**Lipids of gastrocnemius muscle from sedentary adult male F344 rats (negative-mode lipidomics)**

Six-month-old male Fischer 344 rats kept sedentary for eight weeks were the source of this gastrocnemius muscle, which contains a mix of fast and slow fibres. They were controls for an endurance treadmill training programme, spending short daily sessions on a treadmill that was not moving. Lipids were extracted from powdered tissue with isopropanol and measured by reversed-phase LC-MS in negative ion mode.

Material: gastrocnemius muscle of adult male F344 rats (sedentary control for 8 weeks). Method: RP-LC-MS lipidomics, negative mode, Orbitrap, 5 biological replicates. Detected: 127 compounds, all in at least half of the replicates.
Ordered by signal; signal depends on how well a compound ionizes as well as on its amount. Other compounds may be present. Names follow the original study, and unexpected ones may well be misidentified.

1. PC 16:0_20:4
2. PC 16:0_18:2
3. PE 18:0_22:6
4. PC 38:6
5. PE O-38:7
6. PE O-18:1/22:6 or PE O-22:7/18:0
7. PE 18:0_20:4
8. PC 16:0_18:1
9. PC 18:0_20:4
10. PI 18:0_20:4
11. PC 18:0_18:2
12. PC 16:0_22:5 or PC 18:1_20:4
13. PS 18:0_22:6
14. PE 18:0_18:2
15. PE 16:0_22:6
16. SM 36:1;O2
17. PE O-18:1/22:5
18. PE O-18:2/20:4 or PE O-16:1/22:5
19. PC 18:1_18:2
20. PE 18:0_22:5
21. PE O-40:8
22. PC 18:0_22:6
23. PC 16:0_16:0
24. PE 18:2_22:6
25. Cer 36:1;O2
26. CL 72:8
27. PE O-18:1/20:4
28. PC 16:0_20:1 or PC 18:0_18:1
29. PC 18:2_20:4
30. PE 16:0_20:4
31. PE O-16:1/20:4
32. PC 18:2/18:2
33. LPC 18:0
34. ST 34:1;O2
35. SM 42:1;O2
36. LPC 16:0
37. PE 16:0_22:5 or PE 18:1_20:4
38. SM 42:2;O2
39. PE O-16:2/18:0 or PE O-18:2/16:0
40. PC 20:4_20:4
41. PE O-18:3/18:1
42. PC 20:1_20:4
43. PE O-16:1/22:4
44. PC 18:1_22:6
45. PS 18:0_22:5
46. PE O-39:7
47. PE O-18:1/22:4
48. Cer 42:1;O2
49. PI 18:0_22:5
50. PE 16:0_18:2
51. PE O-18:1/18:2
52. PC 16:0_22:4
53. PC 16:0_20:5
54. PE O-18:2/18:1
55. PS 18:0_20:4
56. SM 40:1;O2
57. PC 14:0_18:1 or PC 16:0_16:1
58. PC 16:0_18:0
59. PI 18:0_22:6
60. PC 16:0_22:5
61. PS 18:0_18:1
62. PE O-18:2/22:5
63. PE O-18:1/16:0
64. PI 18:0_20:3
65. CL 74:11
66. PC 17:0_20:4
67. PE 18:0_22:4
68. PI 18:0_18:2
69. PE 18:0_20:5
70. PE 18:2_20:4
71. PC O-16:1/20:4
72. PE 18:2/18:2
73. ST 41:1;O2
74. PE O-16:1_18:2
75. PC 17:0_18:2
76. PE 18:0_18:1
77. PS 18:0_22:4
78. PC 18:0_20:3
79. PE O-38:6
80. Cer 42:2;O2
81. PE 18:1_18:2
82. PC O-16:1_16:0
83. PS 18:0_18:2
84. SM 38:1;O2
85. PE 16:0_18:1
86. CL 72:7
87. PC 16:1_20:4
88. PS 16:0_22:6
89. PC 14:0_16:0
90. Cer 36:2;O2
91. PG 16:0_18:2
92. PI 18:0_22:4
93. PE 17:0_22:6
94. Cer 34:1;O2
95. PE 18:2_22:5
96. PE O-18:2/18:2
97. PC 18:2_22:5
98. CL 74:10
99. Cer 41:1;O2
100. PC 15:0_20:4
101. PC 16:1_18:2
102. CL 76:12
103. PE 18:0_20:3
104. HexCer 18:1;O2/22:0;O
105. SM 42:3;O2
106. PC O-18:1/16:0
107. PC 18:0_22:4
108. PE 18:1_18:1
109. CL 72:6
110. PE 17:0_20:4
111. HexCer 42:1;O2
112. PI 18:1_20:4
113. PC 16:0_18:3
114. LPE O-15:0
115. CL 70:7
116. PE O-40:7
117. PS O-20:3/22:4
118. CL 74:9
119. PC 14:0_20:4
120. PE O-16:1/16:0
121. ST 42:1;O3
122. SHexCer 42:1;O2
123. HexCer 42:2;O2
124. Cer 38:1;O2
125. Hex2Cer 40:3;O2
126. HexCer 41:1;O3
127. HexCer 40:1;O2

Polyunsaturated phospholipids dominate, led by PC 16:0_20:4, with PE 18:0_22:6 and ether-linked PE species (probably plasmalogens) close behind. The mitochondrial lipid cardiolipin appears as CL 72:8 and several minor species. Because ionization efficiency differs between lipid classes, intensities compare fairly only within a class.